**AUH AU RNA binding methylglutaconyl-CoA hydratase, Cavia porcellus**

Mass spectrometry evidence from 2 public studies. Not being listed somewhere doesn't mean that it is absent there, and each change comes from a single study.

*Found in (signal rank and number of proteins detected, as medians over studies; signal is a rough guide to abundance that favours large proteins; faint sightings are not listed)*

* retina | #1400 of 6600 (1 study)
* cochlea | #890 of 1300 (1 study)
* choroid | #2000 of 6700 (1 study)
* sclera | #3500 of 6100 (1 study)